**C2h1orf52 – Similar to human chromosome 1 open reading frame 52, Rattus norvegicus**

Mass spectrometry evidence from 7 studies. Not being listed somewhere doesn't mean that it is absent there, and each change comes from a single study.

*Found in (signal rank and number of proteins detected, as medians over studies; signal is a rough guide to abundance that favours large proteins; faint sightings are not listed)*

INS-1 cells | rank 3400 of 5000 (1 study)
hippocampus | rank 4600 of 8500 (2 studies, 4300 to 4900)
cerebellum molecular layer | rank 3600 of 5100 (1 study)
cultured neuronal cells | rank 4200 of 6300 (1 study)

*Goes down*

angiotumoroid (tumor cells plus microvascular fragments) vs tumor cell spheroid, in angiotumoroids of primary rat breast tumor cells co-cultured with adipose-derived microvascular fragments in low-attachment culture vs spheroids of primary rat breast tumor cells grown in low-attachment culture: 1.9× (n=4)

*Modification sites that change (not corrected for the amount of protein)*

S157 phosphorylation (D4A6E8): myocardial hypertrophy and fibrosis model vs control, in rat cardiac cells in an in vitro model of myocardial hypertrophy and fibrosis: 1.8× lower (n=3)